**Ile-Pro**

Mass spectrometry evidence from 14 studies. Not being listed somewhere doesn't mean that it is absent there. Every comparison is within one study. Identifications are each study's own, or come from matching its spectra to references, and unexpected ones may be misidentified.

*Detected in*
- blood serum (Homo sapiens): 3 studies
- head (Drosophila melanogaster): 1 study
- cultured cells (Eggerthella lenta): 1 study
- cultured cells (Fusobacterium nucleatum): 1 study
- jejunum lumen (Homo sapiens): 1 study
- feces (Homo sapiens): 1 study
- urine (Homo sapiens): 1 study
- cecal contents (Mus musculus): 1 study
- cecal contents (Mus musculus with Eggerthella lenta): 1 study
- large intestine contents (Mus musculus): 1 study
- large intestine contents (Mus musculus with Eggerthella lenta): 1 study
- small intestine contents (Mus musculus): 1 study
- small intestine contents (Mus musculus with Eggerthella lenta): 1 study
- cerebral cortex (Mus musculus): 1 study
- CD4+ T cells (Mus musculus): 1 study
- blood plasma (Rattus norvegicus): 1 study
- hippocampus (Rattus norvegicus): 1 study
- heart (Rattus norvegicus): 1 study
- kidney (Rattus norvegicus): 1 study
- lung (Rattus norvegicus): 1 study
- brown adipose tissue (Rattus norvegicus): 1 study
- white adipose tissue (Rattus norvegicus): 1 study
- cultured cells (Trypanosoma brucei brucei): 1 study
- small intestine lumen (microbial community with Homo sapiens): 1 study
- stool (microbial community with Homo sapiens): 1 study
- feces (microbial community with Homo sapiens): 1 study

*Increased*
- age 2 months vs birth — feces of infants and young children — 1.6× (n=40)
- age 6 months vs birth — feces of infants and young children — 1.9× (n=40)
- age 24 months vs birth — feces of infants and young children — 1.6× (n=40)

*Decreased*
- 48 h vs 6 h of growth in Mega-R medium — anaerobic liquid cultures of Eggerthella lenta (cells and medium) — 1.5× (n=3)